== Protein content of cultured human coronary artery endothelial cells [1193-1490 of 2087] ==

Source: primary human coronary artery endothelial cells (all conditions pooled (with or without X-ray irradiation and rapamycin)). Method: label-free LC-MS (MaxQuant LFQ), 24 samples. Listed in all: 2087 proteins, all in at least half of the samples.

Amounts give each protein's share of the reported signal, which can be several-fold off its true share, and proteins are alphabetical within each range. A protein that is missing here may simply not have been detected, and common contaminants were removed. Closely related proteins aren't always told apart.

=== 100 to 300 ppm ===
Gene	Accession	Protein name
ABRACL	Q9P1F3	Costars family protein ABRACL
AP2S1	P53680	AP-2 complex subunit sigma
ARHGAP17	Q68EM7	Rho GTPase-activating protein 17
BLVRA	P53004	Biliverdin reductase A
CUL2	Q13617	Cullin-2
FNDC3B	Q53EP0	Fibronectin type III domain-containing protein 3B
HDHD5	Q9BXW7	Haloacid dehalogenase-like hydrolase domain-containing 5
HPCAL1/HPCA	P37235	Hippocalcin-like protein 1
IGF2BP2	Q9Y6M1	Insulin-like growth factor 2 mRNA-binding protein 2
ITGA3	P26006	Integrin alpha-3
LANCL1	O43813	Glutathione S-transferase LANCL1
LIMA1	Q9UHB6	LIM domain and actin-binding protein 1
MAN2B1	O00754	Lysosomal alpha-mannosidase
MAVS	Q7Z434	Mitochondrial antiviral-signaling protein
MMRN2	Q9H8L6	Multimerin-2
NAE1	Q13564	NEDD8-activating enzyme E1 regulatory subunit
NDUFA10	O95299	NADH dehydrogenase [ubiquinone] 1 alpha subcomplex subunit 10, mitochondrial
NIT1	Q86X76	Deaminated glutathione amidase
NLN	Q9BYT8	Neurolysin, mitochondrial
OXSR1	O95747	Serine/threonine-protein kinase OSR1
PALMD	Q9NP74	Palmdelphin
PCYOX1L	Q8NBM8	Prenylcysteine oxidase 1-like
PDXK	O00764	Pyridoxal kinase
PLXNA2	O75051	Plexin-A2
PRMT5	O14744	Protein arginine N-methyltransferase 5
SCCPDH	Q8NBX0	Saccharopine dehydrogenase-like oxidoreductase
SMARCC2	Q8TAQ2	SWI/SNF complex subunit SMARCC2
SNX3	O60493	Sorting nexin-3
SRSF3	P84103	Serine/arginine-rich splicing factor 3
TAX1BP3	O14907	Tax1-binding protein 3
TOLLIP	Q9H0E2	Toll-interacting protein
YARS1	P54577	Tyrosine--tRNA ligase, cytoplasmic
ZC3HAV1	Q7Z2W4	Zinc finger CCCH-type antiviral protein 1

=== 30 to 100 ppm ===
Symbol	Accession	Protein name
ABCF1	Q8NE71	ATP-binding cassette sub-family F member 1
ABCF2	Q9UG63	ATP-binding cassette sub-family F member 2
ABHD10	Q9NUJ1	Palmitoyl-protein thioesterase ABHD10, mitochondrial
ACADM	P11310	Medium-chain specific acyl-CoA dehydrogenase, mitochondrial
ACBD3	Q9H3P7	Golgi resident protein GCP60
ACIN1	Q9UKV3	Apoptotic chromatin condensation inducer in the nucleus
ACP1	P24666	Low molecular weight phosphotyrosine protein phosphatase
ACSL4	O60488	Long-chain-fatty-acid--CoA ligase 4
ADPGK	Q9BRR6	ADP-dependent glucokinase
ADRM1	Q16186	Proteasomal ubiquitin receptor ADRM1
AIDA	Q96BJ3	Axin interactor, dorsalization-associated protein
ANKFY1	Q9P2R3	Rabankyrin-5
ANP32E	Q9BTT0	Acidic leucine-rich nuclear phosphoprotein 32 family member E
ANXA11	P50995	Annexin A11
AP1G1	O43747	AP-1 complex subunit gamma-1
APEH	P13798	Acylamino-acid-releasing enzyme
APLP2	Q06481	Amyloid beta precursor like protein 2
ARHGAP18	Q8N392	Rho GTPase-activating protein 18
ARHGEF1	Q92888	Rho guanine nucleotide exchange factor 1
ARHGEF2	Q92974	Rho guanine nucleotide exchange factor 2
ARHGEF7	Q14155	Rho guanine nucleotide exchange factor 7
ARL3	P36405	ADP-ribosylation factor-like protein 3
ARPC1A	Q92747	Actin-related protein 2/3 complex subunit 1A
ARRB1	P49407	Beta-arrestin-1
ARSB	P15848	Arylsulfatase B
ASAP2	O43150	Arf-GAP with SH3 domain, ANK repeat and PH domain-containing protein 2
ASMTL	O95671	Probable bifunctional dTTP/UTP pyrophosphatase/methyltransferase protein
ATAD3A/ATAD3C	Q9NVI7	ATPase family AAA domain-containing protein 3A
ATP5MF	P56134	ATP synthase F(0) complex subunit f, mitochondrial
ATP6V1C1	P21283	V-type proton ATPase subunit C 1
ATP6V1H	Q9UI12	V-type proton ATPase subunit H
BAX	Q07812	Apoptosis regulator BAX
BCCIP	Q9P287	BRCA2 and CDKN1A-interacting protein
BTF3L4	Q96K17	Transcription factor BTF3 homolog 4
CAB39	Q9Y376	Calcium-binding protein 39
CADM3	Q8N126	Cell adhesion molecule 3
CAMK2D	Q13557	Calcium/calmodulin-dependent protein kinase type II subunit delta
CAPG	P40121	Macrophage-capping protein
CD2AP	Q9Y5K6	CD2-associated protein
CDC5L	Q99459	Cell division cycle 5-like protein
CDK5RAP3	Q96JB5	CDK5 regulatory subunit-associated protein 3
CDKN2A	P42771	Cyclin-dependent kinase inhibitor 2A
CHD4	Q14839	Chromodomain-helicase-DNA-binding protein 4
CLEC14A	Q86T13	C-type lectin domain family 14 member A
CLIP1	P30622	CAP-Gly domain-containing linker protein 1
CMAS	Q8NFW8	N-acylneuraminate cytidylyltransferase
COL18A1	P39060	Collagen alpha-1(XVIII) chain
COL5A1	P20908	Collagen alpha-1(V) chain
COPS8	Q99627	COP9 signalosome complex subunit 8
CORO7	P57737	Coronin-7
COX4I1	P13073	Cytochrome c oxidase subunit 4 isoform 1, mitochondrial
COX6B1	P14854	Cytochrome c oxidase subunit 6B1
CPNE3	O75131	Copine-3
CPOX	P36551	Oxygen-dependent coproporphyrinogen-III oxidase, mitochondrial
CRKL	P46109	Crk-like protein
CSDE1	O75534	Cold shock domain-containing protein E1
CSNK2A2	P19784	Casein kinase II subunit alpha'
CTBP2	P56545	C-terminal-binding protein 2
CTPS1	P17812	CTP synthase 1
CTSL	P07711	Procathepsin L
CYB5R1	Q9UHQ9	NADH-cytochrome b5 reductase 1
DERA	Q9Y315	Deoxyribose-phosphate aldolase
DNAJA2	O60884	DnaJ homolog subfamily A member 2
DNAJC13	O75165	DnaJ homolog subfamily C member 13
DRG1	Q9Y295	Developmentally-regulated GTP-binding protein 1
DTYMK	P23919	Thymidylate kinase
DYNLT3	P51808	Dynein light chain Tctex-type 3
ECPAS	Q5VYK3	Proteasome adapter and scaffold protein ECM29
EIF2AK2	P19525	Interferon-induced, double-stranded RNA-activated protein kinase
EMC1	Q8N766	ER membrane protein complex subunit 1
ENO2	P09104	Gamma-enolase
EPN1	Q9Y6I3	Epsin-1
ERC1	Q8IUD2	ELKS/Rab6-interacting/CAST family member 1
ERG	P11308	Transcriptional regulator ERG
EWSR1	Q01844	RNA-binding protein EWS
EXOC1	Q9NV70	Exocyst complex component 1
EXOC7	Q9UPT5	Exocyst complex component 7
FAF2	Q96CS3	FAS-associated factor 2
FAHD2A	Q96GK7	Oxaloacetate tautomerase FAHD2A, mitochondrial
FAM98A	Q8NCA5	Protein FAM98A
FHL1	Q13642	Four and a half LIM domains protein 1
FIS1	Q9Y3D6	Mitochondrial fission 1 protein
FKBP15	Q5T1M5	FK506-binding protein 15
FKBP5	Q13451	Peptidyl-prolyl cis-trans isomerase FKBP5
FLOT2	Q14254	Flotillin-2
FSTL1	Q12841	Follistatin-related protein 1
GALK1	P51570	Galactokinase
GFPT1	Q06210	Glutamine--fructose-6-phosphate aminotransferase [isomerizing] 1
GLRX	P35754	Glutaredoxin-1
GNAQ	P50148	Guanine nucleotide-binding protein G(q) subunit alpha
GNAS	P63092	Guanine nucleotide-binding protein G(s) subunit alpha isoforms short
GOLGA2	Q08379	Golgin subfamily A member 2
GOLGA3	Q08378	Golgin subfamily A member 3
GOLGB1	Q14789	Golgin subfamily B member 1
GORASP2	Q9H8Y8	Golgi reassembly-stacking protein 2
GPS1	Q13098	COP9 signalosome complex subunit 1
GPX4	P36969	Phospholipid hydroperoxide glutathione peroxidase GPX4
GPX8	Q8TED1	Probable glutathione peroxidase 8
GRB2	P62993	Growth factor receptor-bound protein 2
GRSF1	Q12849	G-rich sequence factor 1
H2AZ2/H2AZ1	Q71UI9	Histone H2A.V
H6PD	O95479	GDH/6PGL endoplasmic bifunctional protein
HACD3	Q9P035	Very-long-chain (3R)-3-hydroxyacyl-CoA dehydratase 3
HLA-A	P04439	HLA class I histocompatibility antigen, A alpha chain
HOOK3	Q86VS8	Protein Hook homolog 3
HPRT1	P00492	Hypoxanthine-guanine phosphoribosyltransferase
HTRA2	O43464	Serine protease HTRA2, mitochondrial
IDE	P14735	Insulin-degrading enzyme
IDH1	O75874	Isocitrate dehydrogenase [NADP] cytoplasmic
IDH3A	P50213	Isocitrate dehydrogenase [NAD] subunit alpha, mitochondrial
IDH3B	O43837	Isocitrate dehydrogenase [NAD] subunit beta, mitochondrial
IDH3G	P51553	Isocitrate dehydrogenase [NAD] subunit gamma, mitochondrial
IGF2BP1	Q9NZI8	Insulin-like growth factor 2 mRNA-binding protein 1
ISOC2	Q96AB3	Isochorismatase domain-containing protein 2
ITGB3	P05106	Integrin beta-3
KPNA6	O60684	Importin subunit alpha-7
LAMA4	Q16363	Laminin subunit alpha-4
LMF2	Q9BU23	Lipase maturation factor 2
LPCAT2	Q7L5N7	Lysophosphatidylcholine acyltransferase 2
LRRFIP1	Q32MZ4	Leucine-rich repeat flightless-interacting protein 1
LSS	P48449	Lanosterol synthase
LUZP1	Q86V48	Leucine zipper protein 1
MAGOH/MAGOHB	P61326	Protein mago nashi homolog
MAP2K1	Q02750	Dual specificity mitogen-activated protein kinase kinase 1
ME3	Q16798	NADP-dependent malic enzyme, mitochondrial
MGLL	Q99685	Monoglyceride lipase
MIX23	Q4VC31	Protein MIX23
MMS19	Q96T76	MMS19 nucleotide excision repair protein homolog
MRC2	Q9UBG0	C-type mannose receptor 2
MRE11	P49959	Double-strand break repair protein MRE11
MRPL15	Q9P015	Large ribosomal subunit protein uL15m
MRPL44	Q9H9J2	Large ribosomal subunit protein mL44
MT-CO2	P00403	Cytochrome c oxidase subunit 2
MTDH	Q86UE4	Protein LYRIC
MTHFD1	P11586	C-1-tetrahydrofolate synthase, cytoplasmic
MTHFD1L	Q6UB35	Monofunctional C1-tetrahydrofolate synthase, mitochondrial
MTREX	P42285	Exosome RNA helicase MTR4
MYBBP1A	Q9BQG0	Myb-binding protein 1A
MYO1D	O94832	Unconventional myosin-Id
NDRG1	Q92597	Protein NDRG1
NDUFA4	O00483	Cytochrome c oxidase subunit NDUFA4
NDUFS3	O75489	NADH dehydrogenase [ubiquinone] iron-sulfur protein 3, mitochondrial
NEXN	Q0ZGT2	Nexilin
NIPSNAP2	O75323	Protein NipSnap homolog 2
NME3	Q13232	Nucleoside diphosphate kinase 3
NNT	Q13423	NAD(P) transhydrogenase, mitochondrial
NOSIP	Q9Y314	Nitric oxide synthase-interacting protein
NSF	P46459	Vesicle-fusing ATPase
NT5DC2	Q9H857	5'-nucleotidase domain-containing protein 2
NUDT2	P50583	Bis(5'-nucleosyl)-tetraphosphatase [asymmetrical]
NUP155	O75694	Nuclear pore complex protein Nup155
OPA1	O60313	Dynamin-like GTPase OPA1, mitochondrial
OSBP	P22059	Oxysterol-binding protein 1
OVCA2	Q8WZ82	Esterase OVCA2
P3H4	Q92791	Endoplasmic reticulum protein SC65
PACSIN2	Q9UNF0	Protein kinase C and casein kinase substrate in neurons protein 2
PARP1	P09874	Poly [ADP-ribose] polymerase 1
PBXIP1	Q96AQ6	Pre-B-cell leukemia transcription factor-interacting protein 1
PCDH1	Q08174	Protocadherin-1
PCYT1A	P49585	Choline-phosphate cytidylyltransferase A
PDCD10	Q9BUL8	Programmed cell death protein 10
PDCD6	O75340	Programmed cell death protein 6
PDPR	Q8NCN5	Pyruvate dehydrogenase phosphatase regulatory subunit, mitochondrial
PDS5B	Q9NTI5	Sister chromatid cohesion protein PDS5 homolog B
PFAS	O15067	Phosphoribosylformylglycinamidine synthase
PFDN1	O60925	Prefoldin subunit 1
PFDN6	O15212	Prefoldin subunit 6
PFKM	P08237	ATP-dependent 6-phosphofructokinase, muscle type
PGM2L1	Q6PCE3	Glucose 1,6-bisphosphate synthase
PGRMC1	O00264	Membrane-associated progesterone receptor component 1
PIN1	Q13526	Peptidyl-prolyl cis-trans isomerase NIMA-interacting 1
PITPNB	P48739	Phosphatidylinositol transfer protein beta isoform
PLBD2	Q8NHP8	Putative phospholipase B-like 2
PNPLA6	Q8IY17	Patatin-like phospholipase domain-containing protein 6
PNPT1	Q8TCS8	Polyribonucleotide nucleotidyltransferase 1, mitochondrial
POGLUT3	Q7Z4H8	Protein O-glucosyltransferase 3
POLR2B	P30876	DNA-directed RNA polymerase II subunit RPB2
PPFIBP1	Q86W92	Liprin-beta-1
PPP3CA	Q08209	Protein phosphatase 3 catalytic subunit alpha
PRKAR2B	P31323	cAMP-dependent protein kinase type II-beta regulatory subunit
PRPS1	P60891	Ribose-phosphate pyrophosphokinase 1
PRRC1	Q96M27	Protein PRRC1
PSMD9	O00233	26S proteasome non-ATPase regulatory subunit 9
PTK2	Q05397	Focal adhesion kinase 1
PTPA	Q15257	Serine/threonine-protein phosphatase 2A activator
PTPN11	Q06124	Tyrosine-protein phosphatase non-receptor type 11
PWP1	Q13610	Periodic tryptophan protein 1 homolog
PXDN	Q92626	Peroxidasin homolog
PXN	P49023	Paxillin
QKI	Q96PU8	KH domain-containing RNA-binding protein QKI
RAB5B	P61020	Ras-related protein Rab-5B
RANBP2	P49792	E3 SUMO-protein ligase RanBP2
RAP1GDS1	P52306	Rap1 GTPase-GDP dissociation stimulator 1
RBM39	Q14498	RNA-binding protein 39
RCC2	Q9P258	Protein RCC2
RDH11	Q8TC12	Retinol dehydrogenase 11
RHEB	Q15382	GTP-binding protein Rheb
RPA3	P35244	Replication protein A 14 kDa subunit
RPP30	P78346	Ribonuclease P protein subunit p30
RPS4Y1	P22090	Small ribosomal subunit protein eS4, Y isoform 1
RRAS2	P62070	Ras-related protein R-Ras2
RSL1D1	O76021	Ribosomal L1 domain-containing protein 1
SAR1A	Q9NR31	Small COPII coat GTPase SAR1A
SART3	Q15020	Spliceosome associated factor 3, U4/U6 recycling protein
SCRIB	Q14160	Protein scribble homolog
SDF2	Q99470	Stromal cell-derived factor 2
SDF2L1	Q9HCN8	Stromal cell-derived factor 2-like protein 1
SEC61A1	P61619	Protein transport protein Sec61 subunit alpha isoform 1
SEL1L	Q9UBV2	Protein sel-1 homolog 1
SEPTIN10	Q9P0V9	Septin-10
SETD3	Q86TU7	Actin-histidine N-methyltransferase
SF3A2	Q15428	Splicing factor 3A subunit 2
SH3BGRL	O75368	Adapter SH3BGRL
SH3BP4	Q9P0V3	SH3 domain-binding protein 4
SKIC8	Q9GZS3	Superkiller complex protein 8
SLC25A1	P53007	Tricarboxylate transport protein, mitochondrial
SLC25A24	Q6NUK1	Mitochondrial adenyl nucleotide antiporter SLC25A24
SLIRP	Q9GZT3	SRA stem-loop-interacting RNA-binding protein, mitochondrial
SLK	Q9H2G2	STE20-like serine/threonine-protein kinase
SMU1	Q2TAY7	WD40 repeat-containing protein SMU1
SNRPA1	P09661	U2 small nuclear ribonucleoprotein A'
SNRPB2	P08579	U2 small nuclear ribonucleoprotein B''
SNX1	Q13596	Sorting nexin-1
SNX6	Q9UNH7	Sorting nexin-6
SORBS2	O94875	Sorbin and SH3 domain-containing protein 2
SPR	P35270	Sepiapterin reductase
SPTLC1	O15269	Serine palmitoyltransferase 1
SPTLC2	O15270	Serine palmitoyltransferase 2
SRC	P12931	Proto-oncogene tyrosine-protein kinase Src
SRPRA	P08240	Signal recognition particle receptor subunit alpha
STAB1	Q9NY15	Stabilin-1
STAT1	P42224	Signal transducer and activator of transcription 1-alpha/beta
STAT3	A0A7I2V395	Signal transducer and activator of transcription 3
STAU1	O95793	Double-stranded RNA-binding protein Staufen homolog 1
STK24	Q9Y6E0	Serine/threonine-protein kinase 24
STK25	O00506	Serine/threonine-protein kinase 25
STT3A	P46977	Dolichyl-diphosphooligosaccharide--protein glycosyltransferase subunit STT3A
STXBP1	P61764	Syntaxin-binding protein 1
SULT1B1	O43704	Sulfotransferase 1B1
SUPT16H	Q9Y5B9	FACT complex subunit SPT16
TACO1	Q9BSH4	Translational activator of cytochrome c oxidase 1
TBCB	Q99426	Tubulin-folding cofactor B
TFRC	P02786	Transferrin receptor protein 1
TIAL1	Q01085	Nucleolysin TIAR
TJP1	Q07157	Tight junction protein 1
TMX4	Q9H1E5	Thioredoxin-related transmembrane protein 4
TOM1	O60784	Target of Myb1 membrane trafficking protein
TOMM70	O94826	Mitochondrial import receptor subunit TOM70
TOP1	P11387	DNA topoisomerase 1
TOR1AIP1	Q5JTV8	Torsin-1A-interacting protein 1
TRAP1	Q12931	Heat shock protein 75 kDa, mitochondrial
TRIOBP	Q9H2D6	TRIO and F-actin-binding protein
TRIP6	Q15654	Thyroid receptor-interacting protein 6
TXNRD2	Q9NNW7	Thioredoxin reductase 2, mitochondrial
UBE2K	P61086	Ubiquitin-conjugating enzyme E2 K
UBE2M	P61081	NEDD8-conjugating enzyme Ubc12
UBR4	Q5T4S7	E3 ubiquitin-protein ligase UBR4
UPF1	Q92900	Regulator of nonsense transcripts 1
UQCRC2	P22695	Cytochrome b-c1 complex subunit 2, mitochondrial
USP9X	Q93008	Ubiquitin carboxyl-terminal hydrolase 9X
UTRN	P46939	Utrophin
WASHC2A	Q641Q2	WASH complex subunit 2A
WASHC5	Q12768	WASH complex subunit 5
WDR77	Q9BQA1	Methylosome protein WDR77
YARS2	Q9Y2Z4	Tyrosine--tRNA ligase, mitochondrial